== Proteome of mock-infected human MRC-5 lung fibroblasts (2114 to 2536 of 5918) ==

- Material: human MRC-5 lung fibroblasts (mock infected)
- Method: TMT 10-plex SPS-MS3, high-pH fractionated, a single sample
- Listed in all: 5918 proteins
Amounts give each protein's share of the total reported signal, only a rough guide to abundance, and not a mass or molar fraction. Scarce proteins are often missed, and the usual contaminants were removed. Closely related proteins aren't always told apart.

gene	protein id	share (ppm)
OXR1	Q8N573	120
PCID2	Q5JVF3	120
DOCK5	Q9H7D0	110
PLCD1	P51178	110
LACTB	P83111	110
RBM10	P98175	110
JAM3	Q9BX67	110
CPSF1	Q10570	110
H6PD	O95479	110
ECM1	Q16610	110
PYM1	Q9BRP8	110
ARAP1	Q96P48	110
GTPBP10	A4D1E9	110
CTBP2	P56545	110
HSD17B11	Q8NBQ5	110
CBX5	P45973	110
RDH10	Q8IZV5	110
RPS27	P42677	110
CDIPT	O14735	110
IDH3A	P50213	110
RBBP6	Q7Z6E9	110
RAB21	Q9UL25	110
CDC16	Q13042	110
SUN2	Q9UH99	110
TRHDE	Q9UKU6	110
RUSF1	Q96GQ5	110
FAF1	Q9UNN5	110
ANKLE2	Q86XL3	110
WDR7	Q9Y4E6	110
FMNL3	Q8IVF7	110
SCFD2	Q8WU76	110
PDCD4	Q53EL6	110
NXF1	Q9UBU9	110
LNPEP	Q9UIQ6	110
NENF	Q9UMX5	110
SDSL	Q96GA7	110
LSM14B	Q9BX40	110
EIF3K	Q9UBQ5	110
CDC42EP1	Q00587	110
ADPGK	Q9BRR6	110
VPS33B	Q9H267	110
TBC1D5	Q92609	110
LPIN1	Q14693	110
ATP6V1D	Q9Y5K8	110
STK38	Q15208	110
MAGOHB	Q96A72	110
CBL	P22681	110
PGK2	P07205	110
RRAS2	P62070	110
MRPL27	Q9P0M9	110
DAP3	P51398	110
PTGES2	Q9H7Z7	110
TDRD7	Q8NHU6	110
FSTL1	Q12841	110
FMN2	Q9NZ56	110
NDUFS8	O00217	110
PDCD6	O75340	110
CCZ1	P86791	110
STBD1	O95210	110
CHID1	Q9BWS9	110
CETN2	P41208	110
ZNFX1	Q9P2E3	110
ABRAXAS2	Q15018	110
RRM2	P31350	110
SEC11A	P67812	110
STK4	Q13043	110
MALT1	Q9UDY8	110
DNAJB2	P25686	110
RPS26	P62854	110
MCM5	P33992	110
UBXN1	Q04323	110
IRGQ	Q8WZA9	110
HSPA14	Q0VDF9	110
BTF3L4	Q96K17	110
XRCC1	P18887	110
GRSF1	Q12849	110
MT-CO2	P00403	110
STK24	Q9Y6E0	110
CIAO1	O76071	110
HMGCL	P35914	110
PIEZO1	Q92508	110
B2M	P61769	110
BCAM	P50895	110
TMX1	Q9H3N1	110
RALA	P11233	110
TRIM22	Q8IYM9	110
PDPR	Q8NCN5	110
UCHL3	P15374	110
MRPL1	Q9BYD6	110
STING1	Q86WV6	110
PAF1	Q8N7H5	110
ASPSCR1	Q9BZE9	110
TXNDC17	Q9BRA2	110
RUFY2	Q8WXA3	110
UBE2Q1	Q7Z7E8	110
PNPT1	Q8TCS8	110
ODR4	Q5SWX8	110
CAND2	O75155	110
HECTD3	Q5T447	110
ILVBL	A1L0T0	110
P4HTM	Q9NXG6	110
NEK7	Q8TDX7	110
VPS13A	Q96RL7	110
TMEM165	Q9HC07	110
RPTOR	Q8N122	110
ENO2	P09104	110
GTF2F2	P13984	110
HNRNPA3	P51991	110
SNX27	Q96L92	110
CHMP2B	Q9UQN3	110
UBR3	Q6ZT12	110
SYNJ2	O15056	110
CERCAM	Q5T4B2	110
NEDD4	P46934	110
TAP1	Q03518	110
ARHGEF11	O15085	110
GSDME	O60443	110
OSBPL1A	Q9BXW6	110
FBXL18	Q96ME1	110
MAP3K20	Q9NYL2	110
PALM	O75781	110
APPL1	Q9UKG1	110
DMXL2	Q8TDJ6	110
MRPL47	Q9HD33	110
FZD6	O60353	110
RAP1A	P62834	110
SLTM	Q9NWH9	110
TSNAX	Q99598	110
USE1	Q9NZ43	110
GABARAPL2	P60520	110
SRGAP2	O75044	110
NUP50	Q9UKX7	110
CSNK2A2	P19784	110
HERC2	O95714	110
VASN	Q6EMK4	110
COG7	P83436	110
MINDY3	Q9H8M7	110
CRELD2	Q6UXH1	110
SHFL	Q9NUL5	110
NECTIN2	Q92692	110
ELOB	Q15370	110
SNRNP40	Q96DI7	110
APRT	P07741	110
MKRN2	Q9H000	110
RER1	O15258	110
HPS3	Q969F9	110
KPNA1	P52294	110
HERC1	Q15751	110
TMPO	P42167	110
M6PR	P20645	110
TXNIP	Q9H3M7	110
RGS10	O43665	100
ETFDH	Q16134	100
SNAP29	O95721	100
PTN	P21246	100
EVI5L	Q96CN4	100
MPDU1	O75352	100
XPO6	Q96QU8	100
SEPTIN5	Q99719	100
NCAPD2	Q15021	100
UBL5	Q9BZL1	100
NUP188	Q5SRE5	100
SLC39A10	Q9ULF5	100
DDX18	Q9NVP1	100
CD81	P60033	100
SMC2	O95347	100
SPTLC2	O15270	100
PIKFYVE	Q9Y2I7	100
LANCL1	O43813	100
MRPL2	Q5T653	100
TMED4	Q7Z7H5	100
NUP58	Q9BVL2	100
FUCA2	Q9BTY2	100
SAMD4B	Q5PRF9	100
STAG2	Q8N3U4	100
CCNK	O75909	100
NDUFS6	O75380	100
ELAC2	Q9BQ52	100
ANTXR1	Q9H6X2	100
SCAMP3	O14828	100
SPR	P35270	100
NBEAL1	Q6ZS30	100
DCTD	P32321	100
FIP1L1	Q6UN15	100
TMX2	Q9Y320	100
ARHGAP21	Q5T5U3	100
DHRS4	Q9BTZ2	100
TRPM4	Q8TD43	100
TPM3	P06753	100
SMPD4	Q9NXE4	100
SSH3	Q8TE77	100
QPCTL	Q9NXS2	100
LARP4	Q71RC2	100
CALCOCO1	Q9P1Z2	100
UBR2	Q8IWV8	100
TMEM263	Q8WUH6	100
OSBPL9	Q96SU4	100
MOB1B	Q7L9L4	100
FOXK1	P85037	100
RIN1	Q13671	100
DNAJC11	Q9NVH1	100
PLXNA1	Q9UIW2	100
MACROH2A2	Q9P0M6	100
ELMOD2	Q8IZ81	100
SGSH	P51688	100
ABL1	P00519	100
DENND2A	Q9ULE3	100
PPP4R3A	Q6IN85	100
ANP32E	Q9BTT0	100
MASP1	P48740	100
PFDN4	Q9NQP4	100
ITPRID2	P28290	100
MCCC2	Q9HCC0	100
SH2D4A	Q9H788	100
XPC	Q01831	100
DPP7	Q9UHL4	100
S100A10	P60903	100
EDC3	Q96F86	100
ABI1	Q8IZP0	100
PRPF19	Q9UMS4	100
MECP2	P51608	100
PCCA	P05165	100
RMDN3	Q96TC7	100
ZNG1B	Q8IUF1	100
DDX54	Q8TDD1	100
CDK4	P11802	100
SHANK2	Q9UPX8	100
AP3S1	Q92572	100
GLTP	Q9NZD2	100
LRRC8C	Q8TDW0	100
LRCH4	O75427	100
BRD4	O60885	100
SIN3A	Q96ST3	100
PTPN9	P43378	100
ASH2L	Q9UBL3	100
HNRNPLL	Q8WVV9	99
SRP14	P37108	99
SMG1	Q96Q15	99
PPP1R8	Q12972	99
MOXD1	Q6UVY6	99
PTPRM	P28827	99
RCC1	P18754	99
PURA	Q00577	99
ALDH4A1	P30038	99
DNMT1	P26358	99
BPHL	Q86WA6	99
ZNF222	Q9UK12	99
LBR	Q14739	99
DBT	P11182	99
EIF2D	P41214	99
TMSB4X	P62328	99
ATG4B	Q9Y4P1	99
LAMP1	P11279	98
XPO5	Q9HAV4	98
UBE3C	Q15386	98
FAM98B	Q52LJ0	98
HIBCH	Q6NVY1	98
ANP32B	Q92688	98
TBCE	Q15813	98
GNPNAT1	Q96EK6	98
GK	P32189	98
GPRC5A	Q8NFJ5	98
RPS4Y1	P22090	98
EFEMP1	Q12805	98
TWSG1	Q9GZX9	98
MSRA	Q9UJ68	98
ARMC1	Q9NVT9	98
BCAS2	O75934	98
IRF2BPL	Q9H1B7	98
GNG5	P63218	98
TMEM109	Q9BVC6	98
TSC22D2	O75157	98
DENND4C	Q5VZ89	98
TUT7	Q5VYS8	97
THOC5	Q13769	97
HCCS	P53701	97
AMOTL2	Q9Y2J4	97
ELOC	Q15369	97
CCPG1	Q9ULG6	97
PSMB8	P28062	97
ARHGEF10	O15013	97
CEBPZ	Q03701	97
FABP5	Q01469	97
PPCS	Q9HAB8	97
SAMD9	Q5K651	97
UFM1	P61960	97
TTLL12	Q14166	97
CARHSP1	Q9Y2V2	97
MAPRE3	Q9UPY8	97
USP11	P51784	97
HEATR5B	Q9P2D3	97
PES1	O00541	97
MVK	Q03426	96
MPI	P34949	96
LZTFL1	Q9NQ48	96
MARK2	Q7KZI7	96
CASP6	P55212	96
PPM1A	P35813	96
ATM	Q13315	96
ERMP1	Q7Z2K6	96
SAMD4A	Q9UPU9	96
RBM17	Q96I25	96
MVD	P53602	96
ADGRE5	P48960	96
DCAF8	Q5TAQ9	96
NDRG3	Q9UGV2	96
EMC8	O43402	96
SCAF4	O95104	96
EMC2	Q15006	96
PDS5B	Q9NTI5	96
LANCL2	Q9NS86	96
BROX	Q5VW32	96
BCR	P11274	96
RALGPS2	Q86X27	96
GALNT1	Q10472	96
FHOD1	Q9Y613	95
ATP5ME	P56385	95
ZFPL1	O95159	95
POLDIP2	Q9Y2S7	95
ATP1B1	P05026	95
COMMD1	Q8N668	95
ADPRS	Q9NX46	95
ATG16L1	Q676U5	95
SNX4	O95219	95
RINT1	Q6NUQ1	95
RNF114	Q9Y508	95
WIPF2	Q8TF74	95
CAPG	P40121	95
SIRPA	P78324	94
TEX264	Q9Y6I9	94
AKAP8	O43823	94
EIF1AX	P47813	94
NOTCH3	Q9UM47	94
SDHB	P21912	94
ZNF622	Q969S3	94
ITCH	Q96J02	94
IWS1	Q96ST2	94
OTUD7B	Q6GQQ9	93
PRNP	P04156	93
PEX14	O75381	93
GGT7	Q9UJ14	93
FUNDC2	Q9BWH2	93
RWDD1	Q9H446	93
PMM1	Q92871	93
DLGAP4	Q9Y2H0	93
SH3BP1	Q9Y3L3	93
SLAIN2	Q9P270	93
PRKAB1	Q9Y478	93
HDAC7	Q8WUI4	93
ECHDC1	Q9NTX5	93
TCEAL4	Q96EI5	93
CAPN7	Q9Y6W3	93
NIPSNAP2	O75323	93
LMF2	Q9BU23	92
OSTF1	Q92882	92
STX18	Q9P2W9	92
RAB4A	P20338	92
SKIC8	Q9GZS3	92
RAD21	O60216	92
C1QBP	Q07021	92
EXT2	Q93063	92
PACSIN3	Q9UKS6	92
VPS28	Q9UK41	92
MYL6B	P14649	92
NPHP3	Q7Z494	92
NUP107	P57740	92
TEP1	Q99973	92
FRMD6	Q96NE9	92
ADA	P00813	92
ACOX3	O15254	92
WAPL	Q7Z5K2	92
PCDH18	Q9HCL0	92
MCU	Q8NE86	92
SIPA1L1	O43166	92
HEATR3	Q7Z4Q2	92
ARMCX3	Q9UH62	92
BZW2	Q9Y6E2	92
ARPC5L	Q9BPX5	91
TP53BP2	Q13625	91
RBM22	Q9NW64	91
APOOL	Q6UXV4	91
NELFB	Q8WX92	91
SCCPDH	Q8NBX0	91
GGCT	O75223	91
NDUFA4	O00483	91
EHHADH	Q08426	91
TOMM5	Q8N4H5	91
UBXN6	Q9BZV1	91
GULP1	Q9UBP9	91
HSPA13	P48723	91
RUFY3	Q7L099	91
FN3KRP	Q9HA64	91
COG2	Q14746	90
USP48	Q86UV5	90
P3H4	Q92791	90
CLPB	Q9H078	90
GDE1	Q9NZC3	90
RPP30	P78346	90
CDC23	Q9UJX2	90
EIF6	P56537	90
CYB5B	O43169	90
GPATCH8	Q9UKJ3	90
MXRA7	P84157	90
CHMP1A	Q9HD42	90
STAMBP	O95630	89
TST	Q16762	89
TRIM26	Q12899	89
CDK11B	P21127	89
NFS1	Q9Y697	89
SMARCC1	Q92922	89
ATP5MG	O75964	89
ACTBL2	Q562R1	89
EFEMP2	O95967	89
CHP1	Q99653	89
CNRIP1	Q96F85	89
CDC27	P30260	89
COPG2	Q9UBF2	89
SLC16A1	P53985	89
MT1F	P04733	89
PGM5	Q15124	89
RAB5A	P20339	89
LSM2	Q9Y333	88
SPRYD7	Q5W111	88